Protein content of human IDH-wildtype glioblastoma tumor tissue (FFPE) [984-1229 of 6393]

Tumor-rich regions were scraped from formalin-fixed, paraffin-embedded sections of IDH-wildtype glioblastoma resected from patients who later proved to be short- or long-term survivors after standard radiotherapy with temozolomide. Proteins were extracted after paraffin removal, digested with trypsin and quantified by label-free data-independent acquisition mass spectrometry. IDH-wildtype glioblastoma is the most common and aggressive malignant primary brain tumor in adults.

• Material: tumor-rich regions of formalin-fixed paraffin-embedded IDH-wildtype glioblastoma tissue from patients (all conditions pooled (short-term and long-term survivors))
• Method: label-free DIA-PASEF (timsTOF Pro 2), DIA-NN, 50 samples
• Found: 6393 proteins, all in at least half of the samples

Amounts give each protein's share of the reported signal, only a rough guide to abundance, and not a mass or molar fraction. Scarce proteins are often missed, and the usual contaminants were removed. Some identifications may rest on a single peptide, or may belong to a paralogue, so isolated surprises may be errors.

| rank | symbol | protein | amount (ppm) |
| --- | --- | --- | --- |
| 984 | RAB6B | Ras-related protein Rab-6B | 190 |
| 985 | SEC23A | Protein transport protein Sec23A | 190 |
| 986 | BOLA2 | BolA-like protein 2 | 190 |
| 987 | MYH10 | Myosin-10 | 190 |
| 988 | HNRNPF | Heterogeneous nuclear ribonucleoprotein F | 190 |
| 989 | MAOA | Amine oxidase [flavin-containing] A | 190 |
| 990 | C11orf54 | Ester hydrolase C11orf54 | 190 |
| 991 | EIF3J | Eukaryotic translation initiation factor 3 subunit J | 190 |
| 992 | CNTNAP1 | Contactin-associated protein 1 | 190 |
| 993 | NDRG2 | Protein NDRG2 | 190 |
| 994 | CTTN | Src substrate cortactin | 190 |
| 995 | NRCAM | Neuronal cell adhesion molecule | 190 |
| 996 | COPB1 | Coatomer subunit beta | 190 |
| 997 | SURF4 | Surfeit locus protein 4 | 190 |
| 998 | HSDL2 | Hydroxysteroid dehydrogenase-like protein 2 | 190 |
| 999 | ANKFY1 | Rabankyrin-5 | 190 |
| 1000 | FERMT3 | Fermitin family homolog 3 | 190 |
| 1001 | MAPT | Microtubule-associated protein tau | 190 |
| 1002 | CARS |  | 190 |
| 1003 | PFDN2 | Prefoldin subunit 2 | 190 |
| 1004 | CAD | Multifunctional protein CAD | 190 |
| 1005 | BCAP31 | B-cell receptor-associated protein 31 | 190 |
| 1006 | PCYOX1 | Prenylcysteine oxidase 1 | 190 |
| 1007 | LYPLA1 | Acyl-protein thioesterase 1 | 190 |
| 1008 | AHSA1 | Activator of 90 kDa heat shock protein ATPase homolog 1 | 190 |
| 1009 | ALOX5AP | Arachidonate 5-lipoxygenase-activating protein | 190 |
| 1010 | EIF4A2 | Eukaryotic initiation factor 4A-II | 190 |
| 1011 | TRAPPC3 | Trafficking protein particle complex subunit 3 | 190 |
| 1012 | S100A8 | Protein S100-A8 | 190 |
| 1013 | EPB41L1 | Band 4.1-like protein 1 | 190 |
| 1014 | ATP1B2 | Sodium/potassium-transporting ATPase subunit beta-2 | 190 |
| 1015 | C2orf43 |  | 190 |
| 1016 | PSMD3 | 26S proteasome non-ATPase regulatory subunit 3 | 190 |
| 1017 | KIF2A | Kinesin-like protein KIF2A | 190 |
| 1018 | FKBP4 | Peptidyl-prolyl cis-trans isomerase FKBP4 | 190 |
| 1019 | DDRGK1 | DDRGK domain-containing protein 1 | 190 |
| 1020 | GC | Vitamin D-binding protein | 190 |
| 1021 | SUCLG2 | Succinate--CoA ligase [GDP-forming] subunit beta, mitochondrial | 190 |
| 1022 | ENDOD1 | Endonuclease domain-containing 1 protein | 190 |
| 1023 | LETM1 | Mitochondrial proton/calcium exchanger protein | 190 |
| 1024 | EIF3B | Eukaryotic translation initiation factor 3 subunit B | 190 |
| 1025 | EEF1B2 | Elongation factor 1-beta | 190 |
| 1026 | LSM6 | U6 snRNA-associated Sm-like protein LSm6 | 190 |
| 1027 | RBM39 | RNA-binding protein 39 | 190 |
| 1028 | SEC61B | Protein transport protein Sec61 subunit beta | 190 |
| 1029 | NAMPT | Nicotinamide phosphoribosyltransferase | 190 |
| 1030 | PPP1R7 | Protein phosphatase 1 regulatory subunit 7 | 190 |
| 1031 | ACP1 | Low molecular weight phosphotyrosine protein phosphatase | 190 |
| 1032 | RPL3 | Large ribosomal subunit protein uL3 | 190 |
| 1033 | MAG | Myelin-associated glycoprotein | 190 |
| 1034 | IVD | Isovaleryl-CoA dehydrogenase, mitochondrial | 190 |
| 1035 | AP1B1 | AP-1 complex subunit beta-1 | 180 |
| 1036 | HNRPDL |  | 180 |
| 1037 | FLOT1 | Flotillin-1 | 180 |
| 1038 | BGN | Biglycan | 180 |
| 1039 | IRG1 |  | 180 |
| 1040 | TSTA3 |  | 180 |
| 1041 | TJP1 | Tight junction protein 1 | 180 |
| 1042 | LAMA5 | Laminin subunit alpha-5 | 180 |
| 1043 | SOD1 | Superoxide dismutase [Cu-Zn] | 180 |
| 1044 | DAB2IP | Disabled homolog 2-interacting protein | 180 |
| 1045 | NME3 | Nucleoside diphosphate kinase 3 | 180 |
| 1046 | EIF4G3 | Eukaryotic translation initiation factor 4 gamma 3 | 180 |
| 1047 | UCHL3 | Ubiquitin carboxyl-terminal hydrolase isozyme L3 | 180 |
| 1048 | PSMD14 | 26S proteasome non-ATPase regulatory subunit 14 | 180 |
| 1049 | FLII | Protein flightless-1 homolog | 180 |
| 1050 | IPO5 | Importin-5 | 180 |
| 1051 | C1QA | Complement C1q subcomponent subunit A | 180 |
| 1052 | GJA1 | Gap junction alpha-1 protein | 180 |
| 1053 | PBXIP1 | Pre-B-cell leukemia transcription factor-interacting protein 1 | 180 |
| 1054 | AKAP12 | A-kinase anchor protein 12 | 180 |
| 1055 | CREBZF | CREB/ATF bZIP transcription factor | 180 |
| 1056 | STEAP3 | Metalloreductase STEAP3 | 180 |
| 1057 | SNX5 | Sorting nexin-5 | 180 |
| 1058 | GNAZ | Guanine nucleotide-binding protein G(z) subunit alpha | 180 |
| 1059 | PFAS | Phosphoribosylformylglycinamidine synthase | 180 |
| 1060 | HARS |  | 180 |
| 1061 | SLC44A2 | Choline transporter-like protein 2 | 180 |
| 1062 | EIF3E | Eukaryotic translation initiation factor 3 subunit E | 180 |
| 1063 | AMPD2 | AMP deaminase 2 | 180 |
| 1064 | HPRT1 | Hypoxanthine-guanine phosphoribosyltransferase | 180 |
| 1065 | QARS |  | 180 |
| 1066 | SEC31A | Protein transport protein Sec31A | 180 |
| 1067 | UFL1 | E3 UFM1-protein ligase 1 | 180 |
| 1068 | ITIH4 | Inter-alpha-trypsin inhibitor heavy chain H4 | 180 |
| 1069 | DNAJA2 | DnaJ homolog subfamily A member 2 | 180 |
| 1070 | POLD1 | DNA polymerase delta catalytic subunit | 180 |
| 1071 | PTPN11 | Tyrosine-protein phosphatase non-receptor type 11 | 180 |
| 1072 | NUCB1 | Nucleobindin-1 | 180 |
| 1073 | UQCRB | Cytochrome b-c1 complex subunit 7 | 180 |
| 1074 | SNX18 | Sorting nexin-18 | 180 |
| 1075 | RPS21 | Small ribosomal subunit protein eS21 | 180 |
| 1076 | SUMO1 | Small ubiquitin-related modifier 1 | 180 |
| 1077 | HEXB | Beta-hexosaminidase subunit beta | 180 |
| 1078 | SKIV2L |  | 180 |
| 1079 | ATAT1 | Alpha-tubulin N-acetyltransferase 1 | 180 |
| 1080 | PSMB6 | Proteasome subunit beta type-6 | 180 |
| 1081 | HECW2 | E3 ubiquitin-protein ligase HECW2 | 180 |
| 1082 | SFXN5 | Sideroflexin-5 | 180 |
| 1083 | FAM49B |  | 180 |
| 1084 | ACOT9 | Acyl-coenzyme A thioesterase 9, mitochondrial | 180 |
| 1085 | FGF1 | Fibroblast growth factor 1 | 180 |
| 1086 | MAPRE2 | Microtubule-associated protein RP/EB family member 2 | 180 |
| 1087 | GIMAP4 | GTPase IMAP family member 4 | 180 |
| 1088 | HNRNPH2 | Heterogeneous nuclear ribonucleoprotein H2 | 170 |
| 1089 | S100A10 | Protein S100-A10 | 170 |
| 1090 | RARS |  | 170 |
| 1091 | RNPEP | Aminopeptidase B | 170 |
| 1092 | AZGP1 | Zinc-alpha-2-glycoprotein | 170 |
| 1093 | SUCLG1 | Succinate--CoA ligase [ADP/GDP-forming] subunit alpha, mitochondrial | 170 |
| 1094 | HSPA2 | Heat shock-related 70 kDa protein 2 | 170 |
| 1095 | OXCT1 | Succinyl-CoA:3-ketoacid coenzyme A transferase 1, mitochondrial | 170 |
| 1096 | CDK5RAP3 | CDK5 regulatory subunit-associated protein 3 | 170 |
| 1097 | USO1 | General vesicular transport factor p115 | 170 |
| 1098 | MFSD10 | Major facilitator superfamily domain-containing protein 10 | 170 |
| 1099 | HYDIN | Hydrocephalus-inducing protein homolog | 170 |
| 1100 | NCEH1 | Neutral cholesterol ester hydrolase 1 | 170 |
| 1101 | UGGT1 | UDP-glucose:glycoprotein glucosyltransferase 1 | 170 |
| 1102 | MACF1 |  | 170 |
| 1103 | DNAJB1 | DnaJ homolog subfamily B member 1 | 170 |
| 1104 | ADAR | Double-stranded RNA-specific adenosine deaminase | 170 |
| 1105 | ALDH1A1 | Aldehyde dehydrogenase 1A1 | 170 |
| 1106 | PFDN6 | Prefoldin subunit 6 | 170 |
| 1107 | ACTR1A | Alpha-centractin | 170 |
| 1108 | TMED9 | Transmembrane emp24 domain-containing protein 9 | 170 |
| 1109 | NEFH | Neurofilament heavy polypeptide | 170 |
| 1110 | SNRNP70 | U1 small nuclear ribonucleoprotein 70 kDa | 170 |
| 1111 | HDGF | Hepatoma-derived growth factor | 170 |
| 1112 | TMX3 | Protein disulfide-isomerase TMX3 | 170 |
| 1113 | NDRG1 | Protein NDRG1 | 170 |
| 1114 | IPO9 | Importin-9 | 170 |
| 1115 | DPYSL4 | Dihydropyrimidinase-related protein 4 | 170 |
| 1116 | KBTBD11 | Kelch repeat and BTB domain-containing protein 11 | 170 |
| 1117 | RCC1 | Regulator of chromosome condensation | 170 |
| 1118 | ITGB6 | Integrin beta-6 | 170 |
| 1119 | CDC37 | Hsp90 co-chaperone Cdc37 | 170 |
| 1120 | PLOD3 | Multifunctional procollagen lysine hydroxylase and glycosyltransferase LH3 | 170 |
| 1121 | CAP2 | Adenylyl cyclase-associated protein 2 | 170 |
| 1122 | RHOB | Rho-related GTP-binding protein RhoB | 170 |
| 1123 | NDUFA4 | Cytochrome c oxidase subunit NDUFA4 | 170 |
| 1124 | XPO1 | Exportin-1 | 170 |
| 1125 | NUDT21 | Cleavage and polyadenylation specificity factor subunit 5 | 170 |
| 1126 | PHF17 |  | 170 |
| 1127 | RNASE3 | Eosinophil cationic protein | 170 |
| 1128 | STX12 | Syntaxin-12 | 170 |
| 1129 | PREP | Prolyl endopeptidase | 170 |
| 1130 | PTGES3 | Prostaglandin E synthase 3 | 170 |
| 1131 | PSMD12 | 26S proteasome non-ATPase regulatory subunit 12 | 170 |
| 1132 | COMT | Catechol O-methyltransferase | 170 |
| 1133 | CD47 | Leukocyte surface antigen CD47 | 170 |
| 1134 | VPS29 | Vacuolar protein sorting-associated protein 29 | 170 |
| 1135 | NDUFA6 | NADH dehydrogenase [ubiquinone] 1 alpha subcomplex subunit 6 | 170 |
| 1136 | RPLP0 | Large ribosomal subunit protein uL10 | 170 |
| 1137 | DBNL | Drebrin-like protein | 170 |
| 1138 | TBC1D3 | TBC1 domain family member 3 | 170 |
| 1139 | IST1 | IST1 homolog | 170 |
| 1140 | ITGB2 | Integrin beta-2 | 170 |
| 1141 | NACA |  | 170 |
| 1142 | GNAI1 | Guanine nucleotide-binding protein G(i) subunit alpha-1 | 170 |
| 1143 | PROSC |  | 170 |
| 1144 | GAA | Lysosomal alpha-glucosidase | 170 |
| 1145 | NDUFB4 | NADH dehydrogenase [ubiquinone] 1 beta subcomplex subunit 4 | 170 |
| 1146 | RAB3GAP2 | Rab3 GTPase-activating protein non-catalytic subunit | 170 |
| 1147 | SSRP1 | FACT complex subunit SSRP1 | 170 |
| 1148 | RAB5B | Ras-related protein Rab-5B | 170 |
| 1149 | GPC1 | Glypican-1 | 170 |
| 1150 | PRKAA1 | 5'-AMP-activated protein kinase catalytic subunit alpha-1 | 170 |
| 1151 | ATP6V1H | V-type proton ATPase subunit H | 170 |
| 1152 | TOM1L2 | TOM1-like protein 2 | 170 |
| 1153 | PLD3 | 5'-3' exonuclease PLD3 | 170 |
| 1154 | FKBP3 | Peptidyl-prolyl cis-trans isomerase FKBP3 | 170 |
| 1155 | GNG2 | Guanine nucleotide-binding protein G(I)/G(S)/G(O) subunit gamma-2 | 170 |
| 1156 | RPL19 | Large ribosomal subunit protein eL19 | 170 |
| 1157 | DUSP3 | Dual specificity protein phosphatase 3 | 160 |
| 1158 | NDUFS2 | NADH dehydrogenase [ubiquinone] iron-sulfur protein 2, mitochondrial | 160 |
| 1159 | DNAJA1 | DnaJ homolog subfamily A member 1 | 160 |
| 1160 | AGT | Angiotensinogen | 160 |
| 1161 | SDHB | Succinate dehydrogenase [ubiquinone] iron-sulfur subunit, mitochondrial | 160 |
| 1162 | GRB2 | Growth factor receptor-bound protein 2 | 160 |
| 1163 | PROS1 | Vitamin K-dependent protein S | 160 |
| 1164 | SNX2 | Sorting nexin-2 | 160 |
| 1165 | REEP5 | Receptor expression-enhancing protein 5 | 160 |
| 1166 | SCAMP3 | Secretory carrier-associated membrane protein 3 | 160 |
| 1167 | FAN1 | Fanconi-associated nuclease 1 | 160 |
| 1168 | HSPB6 | Heat shock protein beta-6 | 160 |
| 1169 | GMFB | Glia maturation factor beta | 160 |
| 1170 | SPTA1 | Spectrin alpha chain, erythrocytic 1 | 160 |
| 1171 | S100A13 | Protein S100-A13 | 160 |
| 1172 | VWA1 | von Willebrand factor A domain-containing protein 1 | 160 |
| 1173 | PPT1 | Palmitoyl-protein thioesterase 1 | 160 |
| 1174 | HAS1 | Hyaluronan synthase 1 | 160 |
| 1175 | ESYT1 | Extended synaptotagmin-1 | 160 |
| 1176 | EIF4E | Eukaryotic translation initiation factor 4E | 160 |
| 1177 | RALA | Ras-related protein Ral-A | 160 |
| 1178 | FBLL1 | RNA 2'-O-methyltransferase FBLL1 | 160 |
| 1179 | PSMB9 | Proteasome subunit beta type-9 | 160 |
| 1180 | CCDC124 | Coiled-coil domain-containing protein 124 | 160 |
| 1181 | PSIP1 | PC4 and SFRS1-interacting protein | 160 |
| 1182 | TST | Thiosulfate sulfurtransferase | 160 |
| 1183 | AHCYL2 | Adenosylhomocysteinase 3 | 160 |
| 1184 | ECHS1 | Enoyl-CoA hydratase, mitochondrial | 160 |
| 1185 | BAG6 | Large proline-rich protein BAG6 | 160 |
| 1186 | PODXL | Podocalyxin | 160 |
| 1187 | NAPB | Beta-soluble NSF attachment protein | 160 |
| 1188 | GBE1 | 1,4-alpha-glucan-branching enzyme | 160 |
| 1189 | SNRPD1 | Small nuclear ribonucleoprotein Sm D1 | 160 |
| 1190 | PMP2 | Myelin P2 protein | 160 |
| 1191 | RHEB | GTP-binding protein Rheb | 160 |
| 1192 | APOH | Beta-2-glycoprotein 1 | 160 |
| 1193 | NFASC | Neurofascin | 160 |
| 1194 | SH3PXD2B | SH3 and PX domain-containing protein 2B | 160 |
| 1195 | RPS12 | Small ribosomal subunit protein eS12 | 160 |
| 1196 | MAT2B | Methionine adenosyltransferase 2 subunit beta | 160 |
| 1197 | AHCYL1 | S-adenosylhomocysteine hydrolase-like protein 1 | 160 |
| 1198 | TPPP | Tubulin polymerization-promoting protein | 160 |
| 1199 | GOLT1B | Vesicle transport protein GOT1B | 160 |
| 1200 | SSB | Lupus La protein | 160 |
| 1201 | SKP1 | S-phase kinase-associated protein 1 | 160 |
| 1202 | ATP6V1G1 | V-type proton ATPase subunit G 1 | 160 |
| 1203 | CRYL1 | Lambda-crystallin homolog | 160 |
| 1204 | CLNS1A | Methylosome subunit pICln | 160 |
| 1205 | NT5E | 5'-nucleotidase | 160 |
| 1206 | PYGL | Glycogen phosphorylase, liver form | 160 |
| 1207 | CPT2 | Carnitine O-palmitoyltransferase 2, mitochondrial | 160 |
| 1208 | RHOG | Rho-related GTP-binding protein RhoG | 160 |
| 1209 | LSAMP | Limbic system-associated membrane protein | 160 |
| 1210 | TP53I3 | Quinone oxidoreductase PIG3 | 160 |
| 1211 | SCRIB |  | 160 |
| 1212 | SAMM50 | Sorting and assembly machinery component 50 homolog | 160 |
| 1213 | HDLBP | Vigilin | 160 |
| 1214 | TPT1 | Translationally-controlled tumor protein | 160 |
| 1215 | STT3B | Dolichyl-diphosphooligosaccharide--protein glycosyltransferase subunit STT3B | 160 |
| 1216 | CLTB | Clathrin light chain B | 160 |
| 1217 | WASF2 | Actin-binding protein WASF2 | 160 |
| 1218 | ITGA2B | Integrin alpha-IIb | 160 |
| 1219 | KLC1 | Kinesin light chain 1 | 160 |
| 1220 | RAB2A | Ras-related protein Rab-2A | 160 |
| 1221 | ARHGDIB | Rho GDP-dissociation inhibitor 2 | 160 |
| 1222 | AIDA | Axin interactor, dorsalization-associated protein | 160 |
| 1223 | C12orf4 |  | 160 |
| 1224 | FIS1 | Mitochondrial fission 1 protein | 160 |
| 1225 | PPME1 | Protein phosphatase methylesterase 1 | 160 |
| 1226 | CHDH | Choline dehydrogenase, mitochondrial | 160 |
| 1227 | HRSP12 |  | 160 |
| 1228 | TMEM33 | Transmembrane protein 33 | 160 |
| 1229 | PRKAR1A | cAMP-dependent protein kinase type I-alpha regulatory subunit | 160 |